Title: ISCA2 (Iron-sulfur cluster assembly 2 homolog, mitochondrial) in Homo sapiens (entries 1 to 185 of 370)

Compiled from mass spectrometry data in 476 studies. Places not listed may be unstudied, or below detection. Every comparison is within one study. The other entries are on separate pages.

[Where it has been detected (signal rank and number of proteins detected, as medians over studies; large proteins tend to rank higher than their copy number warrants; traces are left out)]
- left ventricle myocardium [no. 470 of 1700 (2 studies, 410 to 530)]
- iPSC-derived midbrain progenitor cells [no. 960 of 6700 (1 study)]
- transplanted colon organoids [no. 850 of 4700 (1 study)]
- mobilized peripheral blood CD34+ cells [no. 1400 of 8300 (1 study)]
- leukemic stem/progenitor cells [no. 1400 of 7800 (1 study)]
- motor cortex [no. 1000 of 3000 (1 study)]
- germinal vesicle oocytes [no. 1600 of 6000 (1 study)]
- QBI-293 cells [no. 1700 of 7000 (1 study)]
- skeletal muscle fibers [no. 960 of 2100 (2 studies, 700 to 1200)]
- left ventricle [no. 1600 of 5000 (5 studies, 1100 to 3200)]
- BeWo b30 cells [no. 1400 of 4000 (1 study)]
- cardiac microtissues [no. 1200 of 2800 (1 study)]
- Purkinje cells [no. 1300 of 3400 (1 study)]
- kidney tubules [no. 1600 of 5000 (1 study)]
- 2-cell embryo [no. 1900 of 6100 (1 study)]
- heart left ventricle [no. 1600 of 4300 (4 studies, 980 to 3300)]
- stem cell-derived islets [no. 1700 of 4700 (1 study)]
- pancreas [no. 1800 of 5400 (2 studies, 1200 to 2500)]
- BT-474 cells [no. 2300 of 8000 (2 studies, 1700 to 2900)]
- skeletal muscle [no. 1500 of 3700 (4 studies, 960 to 3000)]
- left atrium [no. 1900 of 5300 (1 study)]
- lymphoma cell lines [no. 2500 of 9100 (1 study)]
- adrenal gland [no. 2100 of 6300 (3 studies, 1600 to 2300)]
- heart [no. 1500 of 3500 (4 studies, 640 to 1800)]
- synovial fibroblasts [no. 1200 of 2200 (1 study)]
- cardiac organoids [no. 2000 of 5200 (2 studies, 1800 to 2100)]
- myocardium [no. 1400 of 2800 (1 study)]
- SK-MEL-2 cells [no. 2300 of 6600 (1 study)]
- teratoma [no. 1600 of 3400 (1 study)]
- SK-MEL-28 cells [no. 2900 of 11000 (1 study)]
- left atrial appendage [no. 1300 of 2200 (1 study)]
- AML cells [no. 2100 of 5400 (2 studies, 1900 to 2300)]
- pancreatic islets [no. 1900 of 4700 (3 studies, 1500 to 4200)]
- kidney [no. 1800 of 3900 (3 studies, 1600 to 2900)]
- KYSE-270 cells [no. 2600 of 8300 (1 study)]
- substantia nigra [no. 2000 of 5000 (2 studies, 1900 to 2200)]
- chronic lymphocytic leukemia cells [no. 1800 of 4000 (2 studies, 1500 to 2100)]
- tumor-associated macrophages [no. 2000 of 4700 (2 studies, 1200 to 2800)]
- right atrium [no. 2100 of 5200 (2 studies, 1800 to 2400)]
- prostate cancer cells [no. 2700 of 8400 (2 studies, 2000 to 3300)]
- cerebral cortex [no. 2200 of 5600 (3 studies, 2100 to 3400)]
- pluripotent stem cells [no. 2200 of 5600 (1 study)]
- OCI-Ly1 cells [no. 2700 of 7900 (1 study)]
- AML blasts [no. 2300 of 5800 (2 studies, 1500 to 3200)]
- A431 cells [no. 2800 of 7900 (3 studies, 2200 to 3300)]
- right ventricle myocardium [no. 1600 of 2600 (1 study)]
- iPSC-derived cardiomyocytes [no. 2500 of 6400 (4 studies, 1700 to 3600)]
- memory T cells [no. 2400 of 5500 (1 study)]
- colon goblet cells [no. 2600 of 6800 (1 study)]
- sensorimotor cortex [no. 1800 of 3200 (1 study)]
- H1299 cells [no. 2500 of 5900 (2 studies, 2200 to 2800)]
- hepatic progenitor cells [no. 1900 of 3400 (1 study)]
- sperm [no. 2000 of 3600 (4 studies, 830 to 2900)]
- VL-17A cells [no. 2600 of 6100 (1 study)]
- LPS141 cells [no. 2700 of 6600 (1 study)]
- MCF-7 cells [no. 2600 of 6100 (14 studies, middle half 2400 to 2900)]
- T47D cells [no. 2100 of 4200 (4 studies, 1700 to 3200)]
- hippocampus [no. 2200 of 4200 (3 studies, 2100 to 3100)]
- hepatocyte-like cells [no. 1900 of 3300 (1 study)]
- ChiPS4 cells [no. 2100 of 3900 (1 study)]
- interventricular septum [no. 2500 of 5400 (1 study)]
- lung adenocarcinoma cells [no. 2900 of 7100 (2 studies, 2000 to 3800)]
- AMO-1 cells [no. 2500 of 5300 (1 study)]
- ovarian tumor [no. 3200 of 8900 (1 study)]
- kidney cortex [no. 2700 of 6200 (1 study)]
- TT cells [no. 3100 of 8100 (1 study)]
- Burkitt lymphoma tumor [no. 2400 of 4900 (1 study)]
- kidney tubulointerstitium [no. 2900 of 6800 (1 study)]
- middle temporal gyrus [no. 2000 of 3200 (1 study)]
- iPSC-derived dopaminergic neurons [no. 3300 of 8800 (1 study)]
- skin tumor [no. 2900 of 6500 (1 study)]
- occipital artery [no. 2300 of 4200 (1 study)]
- LNCaP cells [no. 2900 of 6300 (5 studies, 2100 to 3900)]
- SW1990 cells [no. 3000 of 7000 (1 study)]
- HEK293T cells [no. 3000 of 6700 (20 studies, middle half 2400 to 4000)]
- EA.hy926 cells [no. 3200 of 7900 (2 studies, 2800 to 3700)]
- TEX cells [no. 3000 of 6800 (1 study)]
- cerebral organoids [no. 3000 of 6800 (5 studies, 2600 to 3500)]
- CD4+ T cells [no. 3200 of 7700 (2 studies, 3200 to 3300)]
- breast [no. 3200 of 7300 (1 study)]
- PEO1 cells [no. 2900 of 6300 (1 study)]
- DLD-1 cells [no. 3600 of 9300 (2 studies, 3200 to 4000)]
- N/TERT-1 keratinocytes [no. 3100 of 6900 (1 study)]
- right atrial appendage [no. 2400 of 3900 (1 study)]
- OPM-2 cells [no. 3400 of 8100 (1 study)]
- bone marrow plasma cells [no. 2400 of 3900 (1 study)]
- RC-K8 cells [no. 3400 of 7800 (1 study)]
- MV4-11 cells [no. 3200 of 7000 (4 studies, 910 to 4300)]
- testis [no. 2900 of 5700 (1 study)]
- iPSC-derived midbrain dopaminergic neurons [no. 3200 of 6800 (2 studies, 3100 to 3300)]
- U-87 MG cells [no. 3500 of 7900 (2 studies, 3400 to 3500)]
- white matter [no. 2800 of 5200 (2 studies, 2500 to 3100)]
- CD4+CCR6+ T cells [no. 2800 of 5000 (1 study)]
- soleus muscle [no. 3000 of 5800 (1 study)]
- monocytes [no. 2300 of 3400 (1 study)]
- A549 cells (Homo sapiens with Influenza A virus) [no. 3700 of 8800 (2 studies, 2400 to 5000)]
- AGS cells [no. 3200 of 6500 (2 studies, 2900 to 3400)]
- naive T cells [no. 2900 of 5400 (1 study)]
- breast tumor [no. 2800 of 4900 (3 studies, 2100 to 4300)]
- astrocytes (Homo sapiens with Human immunodeficiency virus 1 with Severe acute respiratory syndrome coronavirus 2) [no. 3000 of 5600 (1 study)]
- astrocytes (Homo sapiens with Severe acute respiratory syndrome coronavirus 2) [no. 3000 of 5600 (1 study)]
- induced pluripotent stem cells [no. 3500 of 7800 (11 studies, middle half 3300 to 3900)]
- nasal mucosa [no. 2500 of 4000 (1 study)]
- exocrine pancreas [no. 3100 of 5800 (2 studies, 2400 to 3800)]
- HL-60 cells [no. 3000 of 5600 (2 studies, 2200 to 3800)]
- LGG275 astrocytoma cells [no. 2900 of 5300 (1 study)]
- LNCaP AI cells [no. 3300 of 6700 (1 study)]
- MelJuSo cells [no. 3300 of 6700 (1 study)]
- kidney organoids [no. 2400 of 3500 (1 study)]
- pericytes (Homo sapiens with Severe acute respiratory syndrome coronavirus 2) [no. 3300 of 6500 (1 study)]
- A2780 cells [no. 3600 of 7600 (2 studies, 3500 to 3700)]
- brain organoids (Homo sapiens with Oropouche virus) [no. 3000 of 5200 (1 study)]
- H9 embryonic stem cells [no. 2800 of 4600 (1 study)]
- Kasumi-1 cells [no. 2700 of 4200 (1 study)]
- iPSC-derived macrophages [no. 4000 of 9100 (1 study)]
- Huh7 xenograft tumor (Homo sapiens with Mus musculus) [no. 2800 of 4400 (1 study)]
- U937 cells [no. 3600 of 7300 (1 study)]
- MDA-MB-415 cells [no. 2700 of 4000 (1 study)]
- IMR-90 cells [no. 3600 of 7500 (1 study)]
- perirhinal cortex [no. 2900 of 4900 (1 study)]
- peripheral blood mononuclear cells [no. 3300 of 5900 (3 studies, 1600 to 3600)]
- Jurkat cells [no. 3500 of 6800 (11 studies, middle half 3100 to 4200)]
- NCI-H2030 cells [no. 3400 of 6200 (1 study)]
- BE(2)-C cells [no. 3700 of 7400 (1 study)]
- HepG2 cells [no. 3600 of 7000 (14 studies, middle half 3100 to 4100)]
- SW480 cells [no. 3600 of 7200 (4 studies, 2700 to 4200)]
- H441 cells [no. 3800 of 7700 (2 studies, 3300 to 4300)]
- vertebra [no. 3200 of 5700 (1 study)]
- skin organoid epidermis [no. 3600 of 7100 (1 study)]
- BJ-5ta cells [no. 3500 of 6400 (1 study)]
- 22Rv1 cells [no. 3500 of 6700 (3 studies, 3300 to 4200)]
- pericytes (Homo sapiens with Human immunodeficiency virus 1 with Severe acute respiratory syndrome coronavirus 2) [no. 3500 of 6500 (1 study)]
- Caco-2 cells [no. 3700 of 7400 (1 study)]
- EBC-1 cells [no. 3100 of 5000 (2 studies, 1600 to 4500)]
- Merkel cell carcinoma xenograft tumor (Homo sapiens with Mus musculus) [no. 4500 of 11000 (1 study)]
- Panc 10.05 cells [no. 3200 of 5500 (1 study)]
- HMC3 cells [no. 4000 of 8100 (2 studies, 3700 to 4200)]
- colorectal tumor [no. 4000 of 8000 (2 studies, 3200 to 4700)]
- U2OS cells [no. 3800 of 7400 (9 studies, middle half 3300 to 4000)]
- liver [no. 3200 of 5300 (5 studies, 2400 to 4100)]
- A375 cells [no. 3700 of 6800 (3 studies, 2800 to 5000)]
- HEK293 Flp-In cells [no. 4100 of 8400 (1 study)]
- cholangiocytes [no. 3800 of 7500 (1 study)]
- Caco-2 cells (Homo sapiens with Severe acute respiratory syndrome coronavirus 2) [no. 3500 of 6100 (2 studies, 3100 to 3900)]
- monocyte-derived macrophages [no. 3500 of 6300 (2 studies, 3200 to 3900)]
- iPSC-derived cardiac cells [no. 3700 of 6800 (1 study)]
- trophoblast stem cells [no. 3000 of 4400 (1 study)]
- Flp-In 293 cells [no. 3900 of 7700 (1 study)]
- T cells [no. 3300 of 5400 (1 study)]
- WaGa cells (Homo sapiens with Merkel cell polyomavirus) [no. 2900 of 4200 (1 study)]
- HCT116 cells [no. 3700 of 6700 (14 studies, middle half 3400 to 4400)]
- embryonic stem cells [no. 4100 of 8100 (4 studies, 2700 to 4800)]
- SW1463 cells [no. 4200 of 8600 (1 study)]
- COR-L24 cells [no. 4200 of 8500 (1 study)]
- HAP1 cells [no. 3900 of 7300 (6 studies, 3000 to 4800)]
- Ramos cells [no. 3700 of 6600 (3 studies, 3100 to 4700)]
- A549 cells (Homo sapiens with Severe acute respiratory syndrome coronavirus 2) [no. 3500 of 6000 (2 studies, 2500 to 4600)]
- medulloblastoma [no. 4000 of 7700 (2 studies, 3700 to 4300)]
- T-REx-293 cells [no. 4400 of 8900 (1 study)]
- 143B cells [no. 3100 of 4500 (1 study)]
- metastatic pancreatic ductal adenocarcinoma tumor [no. 3900 of 7000 (1 study)]
- aortic smooth muscle cells [no. 3400 of 5300 (1 study)]
- colorectal cancer organoids [no. 3700 of 6200 (1 study)]
- THP-1 cells [no. 3700 of 6300 (2 studies, 3100 to 4300)]
- DU145 cells [no. 3700 of 6200 (2 studies, 3300 to 4100)]
- astrocytes [no. 3500 of 5600 (1 study)]
- colorectal adenoma [no. 3700 of 6300 (2 studies, 3400 to 4000)]
- neurons [no. 3600 of 5800 (1 study)]
- MDA-MB-231 cells [no. 3900 of 7000 (8 studies, middle half 3100 to 4400)]
- tonsil [no. 3300 of 5000 (1 study)]
- SNU-423 cells [no. 3800 of 6600 (1 study)]
- A375R cells [no. 3500 of 5600 (1 study)]
- double-positive cells [no. 3600 of 5800 (1 study)]
- hippocampal graft (Homo sapiens with Mus musculus) [no. 4100 of 7600 (1 study)]
- HaCaT cells [no. 4300 of 8400 (3 studies, 4200 to 4500)]
- induced neurons [no. 4100 of 7600 (3 studies, 3800 to 6500)]
- GSC456 glioblastoma stem cells [no. 4000 of 7000 (1 study)]
- MD55A3 cells [no. 4200 of 7700 (1 study)]
- KG-1a cells [no. 3700 of 6000 (1 study)]
- prefrontal cortex [no. 4400 of 8500 (1 study)]
- fibroblasts [no. 4100 of 7500 (2 studies, 3200 to 5100)]
- SU.86.86 cells [no. 4200 of 7900 (1 study)]
- dermal microvascular endothelial cells [no. 3900 of 6700 (2 studies, 3700 to 4100)]
- choroid plexus organoids [no. 3800 of 6300 (1 study)]
- CA1 region of hippocampus [no. 3500 of 5300 (1 study)]